**Mus musculus Cytochrome b (Mt-Cyb)**

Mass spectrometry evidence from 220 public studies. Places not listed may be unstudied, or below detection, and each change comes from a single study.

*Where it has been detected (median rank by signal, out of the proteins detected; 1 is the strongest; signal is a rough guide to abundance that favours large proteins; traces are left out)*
• tibialis anterior muscle	rank 260 of 2500 (2 studies, 220 to 310)
• brown adipose tissue	rank 450 of 5300 (7 studies, 300 to 1900)
• right ventricle	rank 460 of 4800 (2 studies, 190 to 730)
• heart	rank 460 of 3900 (21 studies, middle half 350 to 1100)
• left ventricle	rank 560 of 4800 (3 studies, 170 to 840)
• superior mesenteric artery	rank 460 of 2400 (1 study)
• heart left ventricle	rank 700 of 5000 (3 studies, 210 to 2200)
• quadriceps muscle	rank 570 of 3100 (3 studies, 210 to 870)
• skeletal muscle fibers	rank 450 of 1800 (1 study)
• cardiomyocytes	rank 430 of 1600 (2 studies, 190 to 670)
• primary neurons	rank 1000 of 9200 (1 study)
• submandibular gland	rank 700 of 3900 (1 study)
• skeletal muscle	rank 690 of 3500 (10 studies, middle half 440 to 930)
• gastrocnemius muscle	rank 760 of 3400 (5 studies, 660 to 1500)
• small intestine	rank 1100 of 6900 (1 study)
• adipose tissue	rank 1200 of 6500 (1 study)
• muscle	rank 740 of 2200 (2 studies, 330 to 1200)
• gastric epithelial cells	rank 1100 of 4400 (1 study)
• heart infarct border zone	rank 900 of 2900 (1 study)
• pancreatic cancer cells	rank 1400 of 7100 (1 study)
• cerebral cortex	rank 1400 of 6800 (5 studies, 1300 to 3700)
• hypothalamus	rank 1400 of 6300 (5 studies, 610 to 1900)
• triceps brachii muscle	rank 770 of 2000 (1 study)
• subcutaneous adipose tissue	rank 1600 of 8700 (1 study)
• cortex	rank 1100 of 4100 (2 studies, 1100 to 1200)
• intestine	rank 1600 of 7600 (3 studies, 1200 to 2100)
• neuroblastoma tumor	rank 1700 of 8200 (2 studies, 1300 to 2100)
• hippocampus	rank 1500 of 6600 (13 studies, middle half 1300 to 2600)
• stomach	rank 1800 of 8000 (2 studies, 1400 to 2200)
• kidney	rank 1600 of 5900 (16 studies, middle half 890 to 2400)
• soleus muscle	rank 1500 of 5000 (3 studies, 540 to 1600)
• sublingual gland	rank 1300 of 3900 (1 study)
• colon epithelial cells	rank 1300 of 3900 (2 studies)
• brain	rank 1700 of 5900 (18 studies, middle half 1100 to 2200)
• lung	rank 2000 of 8200 (4 studies, 1600 to 2200)
• spleen	rank 2000 of 8200 (6 studies, 820 to 3800)
• small intestine epithelium	rank 1400 of 4200 (2 studies, 1200 to 1700)
• liver	rank 1700 of 5700 (33 studies, middle half 1200 to 2600)
• aorta	rank 1500 of 4200 (2 studies, 760 to 2200)
• pancreatic islets	rank 2200 of 8400 (3 studies, 1700 to 3400)
• testis	rank 2200 of 8500 (2 studies, 1700 to 2700)
• kidney tubules	rank 1900 of 6600 (1 study)
• visceral adipose tissue	rank 2300 of 8700 (1 study)
• bone marrow-derived dendritic cells	rank 1300 of 2600 (1 study)
• C2C12 myotubes	rank 1900 of 5400 (2 studies, 1500 to 2200)
• retina	rank 1700 of 4500 (3 studies, 370 to 3200)
• thymus	rank 2300 of 7900 (2 studies, 1800 to 2900)
• cultured microglia	rank 2200 of 7000 (1 study)
• bone marrow-derived dendritic cells (Mus musculus with Murine coronavirus)	rank 1300 of 2600 (1 study)
• neural stem cells	rank 2100 of 6000 (2 studies, 2000 to 2200)
• colon	rank 2600 of 8200 (4 studies, 1600 to 5000)
• spinal cord macrophages	rank 2700 of 8400 (1 study)
• jejunum	rank 2300 of 5400 (3 studies, 530 to 5800)
• hippocampal CA pyramidal cell layer	rank 2000 of 3800 (1 study)
• BV-2 cells	rank 2700 of 7100 (2 studies, 2100 to 3300)
• hepatocytes	rank 2300 of 4900 (4 studies, 470 to 3700)
• embryonic stem cells	rank 2800 of 6400 (3 studies, 1800 to 3400)
• forebrain	rank 3000 of 7600 (1 study)
• MIN6 cells	rank 1900 of 3000 (1 study)
• reprogrammed hepatocytes	rank 2200 of 3800 (1 study)
• striatum	rank 3200 of 7800 (1 study)
• calvaria	rank 2500 of 4600 (1 study)
• C2C12 cells	rank 2900 of 6100 (2 studies, 2800 to 2900)
• microglia	rank 3000 of 6700 (6 studies, 650 to 3600)
• cortical neurons	rank 2900 of 6000 (1 study)
• ovary	rank 3000 of 5900 (1 study)
• sciatic nerve	rank 3100 of 5800 (2 studies, 1200 to 4900)
• cortical cultures	rank 2700 of 4200 (1 study)
• dentate gyrus granule cell layer	rank 2600 of 3700 (1 study)
• sperm	rank 2800 of 4600 (2 studies, 2600 to 3100)
• glomeruli	rank 4200 of 9700 (1 study)
• hippocampal graft (Homo sapiens with Mus musculus)	rank 3700 of 7600 (1 study)
• gonadal white adipocytes	rank 3800 of 7600 (1 study)
• embryonic fibroblasts	rank 3800 of 7700 (3 studies, 3800 to 4600)
• cortical cultures (Mus musculus with Human alphaherpesvirus 1)	rank 2800 of 4100 (1 study)
• pelvis	rank 3500 of 6100 (1 study)
• NIH-3T3 cells	rank 3700 of 6800 (2 studies, 3500 to 3900)
• forearm bone	rank 3800 of 6400 (1 study)
• Hoxb8 progenitor cells	rank 3300 of 4800 (1 study)
• bEnd.3 cells	rank 3800 of 5600 (1 study)
• embryo head	rank 4600 of 7400 (1 study)
• bone marrow-derived macrophages	rank 5000 of 7800 (1 study)
• dorsal root ganglion	rank 5700 of 8800 (2 studies, 5400 to 6000)

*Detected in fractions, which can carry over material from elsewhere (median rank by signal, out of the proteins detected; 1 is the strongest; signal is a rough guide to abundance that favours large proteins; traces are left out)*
• testis, extracellular vesicles	rank 68 of 500 (1 study)
• heart, mitochondria	rank 140 of 1700 (4 studies, 90 to 430)
• brain and spinal cord, myelin	rank 410 of 4400 (1 study)
• cerebral cortex, synaptosomes	rank 730 of 8100 (1 study)
• hippocampus, synaptosomes	rank 810 of 8100 (1 study)
• brown adipose tissue, mitochondria	rank 1100 of 4300 (1 study)
• cerebral cortex, cytosol	rank 1700 of 8200 (1 study)
• liver, cytoplasm	rank 1700 of 6600 (1 study)
• C2C12 cells, nucleus	rank 1600 of 5800 (1 study)

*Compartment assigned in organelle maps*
• mitochondrion	liver, E14TG2a cells

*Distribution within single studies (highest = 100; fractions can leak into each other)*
• kidney 100, brain 66, liver 57
• dorsal spinal cord 100, dorsal root ganglion 20
• fractions of 4T1 cells: motile vesicles 100, blebbisomes 40, 2800 g pellet 37, large extracellular vesicles 8, down to small extracellular vesicles 1

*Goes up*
• activated vs naive [primary B cells from mouse lymph nodes]: 1.9-fold (n=3)
• quizartinib (24 h) vs untreated [mouse Ba/F3 cells expressing FLT3-ITD with the insertion in the juxtamembrane domain]: 2.9-fold (n=4)
• 4 weeks vs 1 week of age [brain of C57BL/6J mice]: 1.8-fold (n=9)
• Lrpprc knockout vs control at 7 weeks of age [Percoll-purified mitochondria from hearts of mice]: 1.6-fold (n=4)
• 4 weeks vs 1 week of age [kidney of C57BL/6J mice]: 2.6-fold (n=10)
• HCC recurrence vs no recurrence [distant normal liver tissue of mice with hepatocellular carcinoma]: 2.9-fold (n=7)
• beta-cell Vps41 knockout vs floxed control [pancreatic islets of female mice]: 2.6-fold (n=3)
• cold (5 °C) vs thermoneutral (30 °C), 3 weeks [subcutaneous white adipose tissue of male C57BL/6J mice]: 3-fold (n=5)

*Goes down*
• adenine-induced chronic kidney disease vs control diet, both vehicle-treated [tibial bone marrow of adult male C57BL/6JCrl mice]: 2-fold (n=5)
• germline Ucp1 knockout vs wild type [brown adipose tissue of adult mice]: 1.7-fold (n=8)
• wild-type C. rodentium-attached cells (6 dpi) vs uninfected [EpCAM+ colonic epithelial cells sorted from distal colon of C57BL/6 mice]: 1.4-fold (n=3)
• CRM12 C. rodentium-attached cells (6 dpi) vs uninfected [EpCAM+ colonic epithelial cells sorted from distal colon of C57BL/6 mice]: 1.4-fold (n=3)
• Usp30 knockout vs wild type, IL-2 maintained [in vitro activated cytotoxic T lymphocytes from mouse, maintained in IL-2]: 6.4-fold (n=4)
• Usp30 knockout vs wild type, both restimulated with anti-CD3 for 4.5 h [in vitro activated cytotoxic T lymphocytes from mouse, maintained in IL-2]: 5.1-fold (n=4)
• Usp30 knockout vs wild type, both restimulated with anti-CD3 for 4.5 h plus cycloheximide [in vitro activated cytotoxic T lymphocytes from mouse, maintained in IL-2]: 5.5-fold (n=4)
• Hpb infection (day 14) vs naive, in mast cell ST2 cKO mice [duodenum of adult MCPT5Cre x ST2f/f mast cell ST2 conditional knockout mice]: 1.8-fold (n=4)
• serum/LIF steady state vs 2iL ground state [mouse E14Tg2a embryonic stem cells]: 1.6-fold (n=3)
• 2iL to serum/LIF for 3 days vs 2iL [mouse E14Tg2a embryonic stem cells]: 1.5-fold (n=3)
• heterozygous Chchd10 mutant knock-in vs wild type [heart tissue of mice]: 3.9-fold (n=4)
• Barth syndrome model vs wild type, both given solvent [heart tissue of mice]: 2.3-fold (n=3)
• AAV wild-type Rbm20 vs PBS, in wild-type mice [hearts of mice]: 1.9-fold (n=4)
• Rbm20-R636Q homozygous (DCM) vs wild type, both given PBS [hearts of mice]: 1.5-fold (n=4)
• unilateral ureteral obstruction vs sham operation [kidney of adult mice]: 3.6-fold (n=5)
• Apc/Smad4 intestinal cancer cachexia vs wild-type littermates, males [liver of C57BL/6N-background mice]: 1.4-fold (n=2)
• SEKI melanoma xenograft cachexia vs tumour-free controls, females [liver of BALB/c nude mice]: 1.4-fold (n=2)
• CCl4 vs olive oil control [liver of male C57BL/6 mice]: 1.5-fold (n=3)
• IMT vs vehicle, both on a chow diet [liver tissue of adult male C57BL/6N mice on a chow diet]: 2.7-fold (n=3)
• IMT vs vehicle, both on a high-fat diet [liver tissue of adult male C57BL/6N mice on a high-fat diet]: 2.2-fold (n=3)
• liver-specific Lonp1 knockout vs wild type [liver of mice]: 2.1-fold (n=3)
• hepatocyte-specific Atg7 knockout vs control [cytoplasmic fraction of livers from 3-month-old C57BL/6 mice]: 1.8-fold
• hepatocyte Atg7 knockout with p62 S351A vs control [cytoplasmic fraction of livers from 3-month-old C57BL/6 mice]: 1.8-fold
• high-fat diet vs normal chow diet [liver of mice]: 1.5-fold (n=8)
• bleomycin (21 days) vs PBS, in wild type [lung of adult C57BL/6J mice]: 1.3-fold (n=3)
• smooth muscle-specific LRP1 knockout vs wild type [superior mesenteric artery of 14-week-old mice]: 2.6-fold (n=4)
• high-fat diet vs control diet [visceral white adipose tissue of adult male C57BL/6 mice]: 2.1-fold (n=6)
• high-fat diet in low responders vs control diet [visceral white adipose tissue of adult male C57BL/6 mice]: 2-fold (n=6)

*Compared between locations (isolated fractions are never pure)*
• MoVes vs small EVs [extracellular vesicles from mouse 4T1 breast cancer cells]: 140-fold higher (n=3)
• MoVes vs large EVs [extracellular vesicles from mouse 4T1 breast cancer cells]: 11-fold higher (n=3)
• dorsal spinal cord vs dorsal root ganglia [Mus musculus]: 5-fold higher (n=6)
• kidney vs brain [Mus musculus]: 1.5-fold higher (n=2)
• nucleus vs whole cell input [mouse neural stem cells]: 1.7-fold lower (n=4)
• epithelial cell-enriched fraction vs whole jejunum tissue [Mus musculus]: 1.5-fold higher (n=9)